# MYO7A, Unconventional myosin-VIIa, Homo sapiens [Q13402]

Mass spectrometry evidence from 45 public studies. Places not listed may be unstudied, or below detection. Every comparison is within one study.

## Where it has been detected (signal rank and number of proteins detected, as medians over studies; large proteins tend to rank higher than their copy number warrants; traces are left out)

skull bone marrow; no. 240 of 4300 (1 study)
retinal pigment epithelium; no. 480 of 7100 (1 study)
COR-L24 cells; no. 630 of 8500 (1 study)
iPSC-derived retinal pigment epithelium; no. 880 of 7600 (1 study)
pelvis; no. 780 of 5400 (1 study)
pelvis bone marrow; no. 830 of 5500 (1 study)
skull; no. 940 of 4200 (2 studies, 450 to 1400)
iris; no. 890 of 2800 (1 study)
vertebra bone marrow; no. 1400 of 5400 (1 study)
vertebra; no. 1600 of 5700 (1 study)
mesenchymal stem cells; no. 2000 of 6800 (1 study)
kidney tubulointerstitium; no. 2100 of 6800 (1 study)
adrenal gland; no. 2300 of 6300 (3 studies, 1900 to 3600)
heart left ventricle; no. 1600 of 2500 (1 study)
kidney tubules; no. 2300 of 5000 (1 study)
liver spheroids; no. 2600 of 5900 (1 study)
hepatocytes; no. 2800 of 5200 (2 studies, 2400 to 3300)
liver; no. 2900 of 5600 (7 studies, 2600 to 3700)
HaCaT cells; no. 3000 of 5800 (1 study)
HaCaT cells (Homo sapiens with Human alphaherpesvirus 1); no. 3100 of 5800 (1 study)
occipital cortex; no. 2500 of 3800 (1 study)
colorectal tumor; no. 4300 of 10000 (1 study)
SEM cells; no. 4200 of 8100 (1 study)
Merkel cell carcinoma xenograft tumor (Homo sapiens with Mus musculus); no. 5000 of 11000 (1 study)
kidney; no. 4000 of 6400 (1 study)
liver metastasis; no. 4200 of 7000 (1 study)
interventricular septum; no. 3700 of 5400 (1 study)
NCI-H2030 cells; no. 4600 of 7900 (1 study)
medulloblastoma; no. 4800 of 8200 (1 study)
medulloblastoma tumor; no. 4800 of 8300 (1 study)
kidney cortex; no. 4200 of 6200 (1 study)
osteoblasts; no. 4800 of 7100 (1 study)
metastatic pancreatic ductal adenocarcinoma tumor; no. 4900 of 7000 (1 study)

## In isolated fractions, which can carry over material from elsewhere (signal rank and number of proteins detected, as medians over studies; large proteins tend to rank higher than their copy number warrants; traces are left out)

retinal pigment epithelium, mitochondria-enriched fraction; no. 36 of 4100 (1 study)
amniotic fluid, extracellular vesicles; no. 620 of 3400 (1 study)

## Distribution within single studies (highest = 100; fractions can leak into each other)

SK-BR-3 cells 100, LCC2 cells 22, HCC70 cells 16, BT-549 cells 14, down to HCC1569 cells 12
hepatocytes 100, Kupffer cells 6
SUP-B15 cells 100, ALL-PO cells 70, TMD5 cells 25, MHH-CALL-2 cells 23, down to Jurkat cells 9
COR-L24 cells 100, TT cells 1

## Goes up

cultured human cells | covalent PIN1 inhibitor CL41 vs DMSO | 1.3-fold (n=2)
H9 human embryonic stem cells differentiating into induced neurons by NGN2 induction | day 1 vs day 0 of neuronal differentiation | 2.2-fold (n=2)
H9 human embryonic stem cells differentiating into induced neurons by NGN2 induction | day 2 vs day 0 of neuronal differentiation | 8.2-fold (n=2)
H9 human embryonic stem cells differentiating into induced neurons by NGN2 induction | day 4 vs day 0 of neuronal differentiation | 14-fold (n=2)
H9 human embryonic stem cells differentiating into induced neurons by NGN2 induction | day 6 vs day 0 of neuronal differentiation | 9-fold (n=2); this study has 3 more such comparisons
human iPSC-derived cells carrying doxycycline-inducible NGN2, cultured feeder-free | day 7 of neuronal induction vs undifferentiated iPSCs | quantified only in Day 7 neurons (n=3)
human NGN3-inducible iPSC-derived neurons (NGN3m line) differentiated in culture | day 5 vs day 0 of doxycycline-induced NGN3 differentiation | quantified only in Day 5 (n=3)

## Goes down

adrenal gland tissue from children | adrenocortical tumour vs normal adrenal tissue | 1.7-fold (n=32)
human MDA-MB-231 triple-negative breast cancer cells | cisplatin-resistant vs cisplatin-sensitive | 1.7-fold (n=3)
human induced pluripotent stem cell-derived retinal pigment epithelium monolayers | 48 h after enzymatic dissociation vs undissociated monolayer | 1.8-fold (n=3)

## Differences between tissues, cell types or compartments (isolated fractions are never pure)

Homo sapiens | skull vs pelvis | 1.5-fold lower (n=15)

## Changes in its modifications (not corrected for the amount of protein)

Y2197 phosphorylation (Q13402): human RPE1 epithelial cells | DYRK1B-SFB overexpression (doxycycline, 36 h) vs DYRK1B control line | 1.6-fold lower (n=2)